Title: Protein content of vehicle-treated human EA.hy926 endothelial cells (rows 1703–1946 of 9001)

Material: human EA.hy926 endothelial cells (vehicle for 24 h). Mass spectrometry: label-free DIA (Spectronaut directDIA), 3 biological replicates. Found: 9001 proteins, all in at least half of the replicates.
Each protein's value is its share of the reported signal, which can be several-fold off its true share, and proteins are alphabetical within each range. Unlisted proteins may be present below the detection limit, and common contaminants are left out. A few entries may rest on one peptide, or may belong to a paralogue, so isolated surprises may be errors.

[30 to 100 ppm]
Symbol	Protein id	Name
AAAS	Q9NRG9	Aladin
ACACA	Q13085	Acetyl-CoA carboxylase 1
ACAD9	Q9H845	Complex I assembly factor ACAD9, mitochondrial
ACBD3	Q9H3P7	Golgi resident protein GCP60
ACOT1	Q86TX2	Acyl-coenzyme A thioesterase 1
ACTL6A	O96019	Actin-like protein 6A
ACVRL1	P37023	Activin receptor type-1-like
ADIRF	Q15847	Adipogenesis regulatory factor
AGPAT5	Q9NUQ2	1-acyl-sn-glycerol-3-phosphate acyltransferase epsilon
ANAPC7	Q9UJX3	Anaphase-promoting complex subunit 7
AP1M1	Q9BXS5	AP-1 complex subunit mu-1
ARL3	P36405	ADP-ribosylation factor-like protein 3
ATAD1	Q8NBU5	Outer mitochondrial transmembrane helix translocase
ATP2B4	P23634	Plasma membrane calcium-transporting ATPase 4
ATP5PF	P18859	ATP synthase peripheral stalk subunit F6, mitochondrial
ATP6	A0A023I7L8	ATP synthase subunit a
ATP6V0A1	Q93050	V-type proton ATPase 116 kDa subunit a 1
ATP6V1E1	P36543	V-type proton ATPase subunit E 1
ATXN7L3B	Q96GX2	Ataxin-7-like protein 3B
B2RC06	B2RC06	Aurora kinase
B4DDR3	B4DDR3	cDNA FLJ52148, highly similar to Apoptosis inhibitor 5
BLVRA	P53004	Biliverdin reductase A
BTF3L4	Q96K17	Transcription factor BTF3 homolog 4
BYSL	Q13895	Bystin
BZW2	Q9Y6E2	eIF5-mimic protein 1
C1D	Q13901	Nuclear nucleic acid-binding protein C1D
CAPG	P40121	Macrophage-capping protein
CAPZA2	P47755	F-actin-capping protein subunit alpha-2
CASP8	A0A8Q3SID9	Caspase 8
CCDC47	Q96A33	PAT complex subunit CCDC47
CCDC50	Q8IVM0	Coiled-coil domain-containing protein 50
CD320	Q9NPF0	CD320 antigen
CDK5	Q00535	Cyclin-dependent kinase 5
CDK9	P50750	Cyclin-dependent kinase 9
CHMP1A	Q9HD42	Charged multivesicular body protein 1a
CLP1	Q92989	Polyribonucleotide 5'-hydroxyl-kinase Clp1
CLPB	Q9H078	Mitochondrial disaggregase
CLPP	Q16740	ATP-dependent Clp protease proteolytic subunit, mitochondrial
CLPTM1	O96005	Putative lipid scramblase CLPTM1
COPG2	Q9UBF2	Coatomer subunit gamma-2
COPS7A	Q9UBW8	COP9 signalosome complex subunit 7a
CPPED1	Q9BRF8	Serine/threonine-protein phosphatase CPPED1
CPSF3	Q9UKF6	Cleavage and polyadenylation specificity factor subunit 3
CREM	G5E998	cAMP-responsive element modulator
CRNKL1	Q9BZJ0	Crooked neck-like protein 1
CSNK1D	P48730	Casein kinase I isoform delta
CTNNBL1	Q8WYA6	Beta-catenin-like protein 1
CTR9	Q6PD62	RNA polymerase-associated protein CTR9 homolog
CYC1	P08574	Cytochrome c1, heme protein, mitochondrial
DDAH1	O94760	N(G),N(G)-dimethylarginine dimethylaminohydrolase 1
DDX10	Q13206	Probable ATP-dependent RNA helicase DDX10
DHX37	Q8IY37	Probable ATP-dependent RNA helicase DHX37
DHX38	Q92620	Pre-mRNA-splicing factor ATP-dependent RNA helicase PRP16
DRG2	P55039	Developmentally-regulated GTP-binding protein 2
DST	A0A7P0T890	Dystonin
EBP	Q15125	3-beta-hydroxysteroid-Delta(8),Delta(7)-isomerase
EDF1	O60869	Endothelial differentiation-related factor 1
EIF1AY/EIF1AX	O14602	Eukaryotic translation initiation factor 1A, Y-chromosomal
EMC8	O43402	ER membrane protein complex subunit 8
EPS8L2	Q9H6S3	Epidermal growth factor receptor kinase substrate 8-like protein 2
ERG	P11308	Transcriptional regulator ERG
ERGIC3	Q9Y282	Endoplasmic reticulum-Golgi intermediate compartment protein 3
ETFA	P13804	Electron transfer flavoprotein subunit alpha, mitochondrial
FARSB	Q9NSD9	Phenylalanine--tRNA ligase beta subunit
FHOD1	Q9Y613	FH1/FH2 domain-containing protein 1
FKBP5	Q13451	Peptidyl-prolyl cis-trans isomerase FKBP5
FNBP1L	Q5T0N5	Formin-binding protein 1-like
FOXK1	P85037	Forkhead box protein K1
FTSJ3	Q8IY81	pre-rRNA 2'-O-ribose RNA methyltransferase FTSJ3
GALNT7	Q86SF2	N-acetylgalactosaminyltransferase 7
GCLC	P48506	Glutamate--cysteine ligase catalytic subunit
GEMIN5	Q8TEQ6	Gem-associated protein 5
GFM1	E5KND7	Elongation factor G, mitochondrial
GLA	P06280	Alpha-galactosidase A
GMPPA	Q96IJ6	Mannose-1-phosphate guanylyltransferase regulatory subunit alpha
GMPPB	Q9Y5P6	Mannose-1-phosphate guanylyltransferase catalytic subunit beta
GNL2	Q13823	Nucleolar GTP-binding protein 2
GPD2	P43304	Glycerol-3-phosphate dehydrogenase, mitochondrial
GTF3C3	Q9Y5Q9	General transcription factor 3C polypeptide 3
H1-0	P07305	Histone H1.0
H1-10	Q92522	Histone H1.10
H1-3	P16402	Histone H1.3
H2BC20P/H2BC19P	Q6DN03	Putative histone H2B type 2-C
H7C1D1	H7C1D1	DUF4657 domain-containing protein
HACL1	Q9UJ83	2-hydroxyacyl-CoA lyase 1
HECTD1	Q9ULT8	E3 ubiquitin-protein ligase HECTD1
HMGN4	O00479	High mobility group nucleosome-binding domain-containing protein 4
HTATIP2	Q9BUP3	Protein HTATIP2
INTS13	Q9NVM9	Integrator complex subunit 13
IPO9	Q96P70	Importin-9
ISY1	Q9ULR0	Pre-mRNA-splicing factor ISY1 homolog
ITGAV	A5YM53	ITGAV protein
ITPK1	Q13572	Inositol-tetrakisphosphate 1-kinase
KDM1A	O60341	Lysine-specific histone demethylase 1A
KPNA6	O60684	Importin subunit alpha-7
LAMTOR4	Q0VGL1	Ragulator complex protein LAMTOR4
LARP4B	Q92615	La-related protein 4B
LBR	Q14739	Delta(14)-sterol reductase LBR
LEMD2	Q8NC56	LEM domain-containing protein 2
LIMA1	Q9UHB6	LIM domain and actin-binding protein 1
LNPK	Q9C0E8	Endoplasmic reticulum junction formation protein lunapark
LRRC8A	Q8IWT6	Volume-regulated anion channel subunit LRRC8A
LSM2	Q9Y333	U6 snRNA-associated Sm-like protein LSm2
LSM7	Q9UK45	U6 snRNA-associated Sm-like protein LSm7
LSM8	O95777	U6 snRNA-associated Sm-like protein LSm8
MAGOHB	Q96A72	Protein mago nashi homolog 2
MAPK1	P28482	Mitogen-activated protein kinase 1
MDN1	Q9NU22	Midasin
ME2	P23368	NAD-dependent malic enzyme, mitochondrial
ME3	Q16798	NADP-dependent malic enzyme, mitochondrial
MEPCE	Q7L2J0	7SK snRNA methylphosphate capping enzyme
MGME1	Q9BQP7	Mitochondrial genome maintenance exonuclease 1
MOB4	Q9Y3A3	MOB-like protein phocein
MOCS2	O96033	Molybdopterin synthase sulfur carrier subunit
MRPL38	Q96DV4	Large ribosomal subunit protein mL38
MRPL39	Q9NYK5	Large ribosomal subunit protein mL39
MRPL47	Q9HD33	Large ribosomal subunit protein uL29m
MRPL50	Q8N5N7	Large ribosomal subunit protein mL50
MRPS15	P82914	Small ribosomal subunit protein uS15m
MRPS18C	Q9Y3D5	Small ribosomal subunit protein bS18m
MRPS7	Q9Y2R9	Small ribosomal subunit protein uS7m
NAA10	P41227	N-alpha-acetyltransferase 10
NAPA	P54920	Alpha-soluble NSF attachment protein
NDUFAB1	O14561	Acyl carrier protein, mitochondrial
NDUFB10	O96000	NADH dehydrogenase [ubiquinone] 1 beta subcomplex subunit 10
NDUFB8	O95169	NADH dehydrogenase [ubiquinone] 1 beta subcomplex subunit 8, mitochondrial
NEDD8-MDP1	E9PL57	NEDD8-MDP1 readthrough
NELFCD	Q8IXH7	Negative elongation factor C/D
NEMF	O60524	Ribosome quality control complex subunit NEMF
NNMT	P40261	Nicotinamide N-methyltransferase
NOB1	Q9ULX3	RNA-binding protein NOB1
NOL10	Q9BSC4	Nucleolar protein 10
NOL9	Q5SY16	Polynucleotide 5'-hydroxyl-kinase NOL9
NPTN	Q9Y639	Neuroplastin
NR2F2	P24468	COUP transcription factor 2
NRP1	O14786	Neuropilin-1
NSDHL	Q15738	Sterol-4-alpha-carboxylate 3-dehydrogenase, decarboxylating
NT5DC2	Q9H857	5'-nucleotidase domain-containing protein 2
NUMB	P49757	Protein numb homolog
NUP153	P49790	Nuclear pore complex protein Nup153
NUP188	Q5SRE5	Nucleoporin NUP188
NUP35	Q8NFH5	Nucleoporin NUP35
NUP88	Q99567	Nuclear pore complex protein Nup88
OSBP	P22059	Oxysterol-binding protein 1
PAF1	Q8N7H5	RNA polymerase II-associated factor 1 homolog
PALLD	Q8WX93	Palladin
PAPOLA	P51003	Poly(A) polymerase alpha
PAPSS1	O43252	Bifunctional 3'-phosphoadenosine 5'-phosphosulfate synthase 1
PDCD5	O14737	Programmed cell death protein 5
PDS5A	Q29RF7	Sister chromatid cohesion protein PDS5 homolog A
PDS5B	Q9NTI5	Sister chromatid cohesion protein PDS5 homolog B
PHLDB1	Q86UU1	Pleckstrin homology-like domain family B member 1
PIN4	Q9Y237	Peptidyl-prolyl cis-trans isomerase NIMA-interacting 4
PKN2	Q16513	Serine/threonine-protein kinase N2
PNPO	Q9NVS9	Pyridoxine-5'-phosphate oxidase
POGLUT1	Q8NBL1	Protein O-glucosyltransferase 1
POGLUT3	Q7Z4H8	Protein O-glucosyltransferase 3
POLD1	P28340	DNA polymerase delta catalytic subunit
POLDIP3	Q9BY77	Polymerase delta-interacting protein 3
POLR1C	O15160	DNA-directed RNA polymerases I and III subunit RPAC1
POLR2A	P24928	DNA-directed RNA polymerase II subunit RPB1
POP1	Q99575	Ribonucleases P/MRP protein subunit POP1
PPID	Q08752	Peptidyl-prolyl cis-trans isomerase D
PPIE	Q9UNP9	Peptidyl-prolyl cis-trans isomerase E
PPIL1	Q9Y3C6	Peptidyl-prolyl cis-trans isomerase-like 1
PPIL4	Q8WUA2	Peptidyl-prolyl cis-trans isomerase-like 4
PREP	P48147	Prolyl endopeptidase
PRKAA1	Q13131	5'-AMP-activated protein kinase catalytic subunit alpha-1
PRPS1	P60891	Ribose-phosphate pyrophosphokinase 1
PRSS23	O95084	Serine protease 23
PSIP1	O75475	PC4 and SFRS1-interacting protein
PSMA4	P25789	Proteasome subunit alpha type-4
PSPH	P78330	Phosphoserine phosphatase
PTPN23	Q9H3S7	Tyrosine-protein phosphatase non-receptor type 23
PTPRF	P10586	Receptor-type tyrosine-protein phosphatase F
Q59E97	Q59E97	Galectin
QDPR	P09417	Dihydropteridine reductase
QSOX2	Q6ZRP7	Sulfhydryl oxidase 2
RABIF	P47224	Guanine nucleotide exchange factor MSS4
RBM17	Q96I25	Splicing factor 45
RCL1	Q9Y2P8	RNA 3'-terminal phosphate cyclase-like protein
RETSAT	Q6NUM9	All-trans-retinol 13,14-reductase
RFC1	P35251	Replication factor C subunit 1
RIN1	Q13671	Ras and Rab interactor 1
RPS17	P08708	Small ribosomal subunit protein eS17
RRM2B	Q7LG56	Ribonucleoside-diphosphate reductase subunit M2 B
RRP1	P56182	Ribosomal RNA processing protein 1 homolog A
RRS1	Q15050	Ribosome biogenesis regulatory protein homolog
RTRAF	Q9Y224	RNA transcription, translation and transport factor protein
SAAL1	Q96ER3	Protein SAAL1
SAR1B	Q9Y6B6	Small COPII coat GTPase SAR1B
SCAMP3	O14828	Secretory carrier-associated membrane protein 3
SDHA	P31040	Succinate dehydrogenase [ubiquinone] flavoprotein subunit, mitochondrial
SEC24D	O94855	Protein transport protein Sec24D
SERPINB6	P35237	Serpin B6
SLC25A12	O75746	Electrogenic aspartate/glutamate antiporter SLC25A12, mitochondrial
SLC35A4	L0R6Q1	SLC35A4 upstream open reading frame protein
SLTM	Q9NWH9	SAFB-like transcription modulator
SMURF2	Q9HAU4	E3 ubiquitin-protein ligase SMURF2
SNRPN	P63162	Small nuclear ribonucleoprotein-associated protein N
SNX12	Q9UMY4	Sorting nexin-12
SNX17	Q15036	Sorting nexin-17
SNX2	O60749	Sorting nexin-2
SORD	Q00796	Sorbitol dehydrogenase
SPAG7	I3L4C3	Sperm associated antigen 7
STRN3	Q13033	Striatin-3
STX8	Q9UNK0	Syntaxin-8
SUCLG1	P53597	Succinate--CoA ligase [ADP/GDP-forming] subunit alpha, mitochondrial
SUN2	Q9UH99	SUN domain-containing protein 2
SUPT6H	Q7KZ85	Transcription elongation factor SPT6
SYNJ2BP-COX16	A0A087WYV9	Cytochrome c oxidase assembly protein COX16 homolog, mitochondrial
SYNPO	A7MD96	SYNPO protein
TACC1	O75410	Transforming acidic coiled-coil-containing protein 1
TAF15	Q92804	TATA-binding protein-associated factor 2N
TANGO2	Q6ICL3	Transport and Golgi organization protein 2 homolog
TBL2	Q9Y4P3	Transducin beta-like protein 2
TECR	Q9NZ01	Very-long-chain enoyl-CoA reductase
TM7SF3	Q9NS93	Transmembrane 7 superfamily member 3
TOR1A	O14656	Torsin-1A
TP53BP1	Q12888	TP53-binding protein 1
TPM2	Q5TCU3	Tropomyosin beta chain
TRAPPC3	O43617	Trafficking protein particle complex subunit 3
TRIM47	Q96LD4	E3 ubiquitin-protein ligase TRIM47
TRMT1L	Q7Z2T5	tRNA (guanine(27)-N(2))-dimethyltransferase
TRMT5	Q32P41	tRNA (guanine(37)-N(1))-methyltransferase
UACA	Q9BZF9	Uveal autoantigen with coiled-coil domains and ankyrin repeats
UBA6	A0AVT1	Ubiquitin-like modifier-activating enzyme 6
UBE2E1	P51965	Ubiquitin-conjugating enzyme E2 E1
UBE2H	P62256	Ubiquitin-conjugating enzyme E2 H
UBQLN4	Q9NRR5	Ubiquilin-4
UFL1	O94874	E3 UFM1-protein ligase 1
UTP15	Q8TED0	U3 small nucleolar RNA-associated protein 15 homolog
UTP20	O75691	Small subunit processome component 20 homolog
UTP3	Q9NQZ2	Something about silencing protein 10
VAT1L	Q9HCJ6	Synaptic vesicle membrane protein VAT-1 homolog-like
VPS16	Q9H269	Vacuolar protein sorting-associated protein 16 homolog
VTI1B	Q9UEU0	Vesicle transport through interaction with t-SNAREs homolog 1B
WARS1	P23381	Tryptophan--tRNA ligase, cytoplasmic
WASHC5	Q12768	WASH complex subunit 5
WBP11	Q9Y2W2	WW domain-binding protein 11
YARS2	Q9Y2Z4	Tyrosine--tRNA ligase, mitochondrial
ZC3H15	Q8WU90	Zinc finger CCCH domain-containing protein 15
ZNF148	Q9UQR1	Zinc finger protein 148
ZW10	O43264	Centromere/kinetochore protein zw10 homolog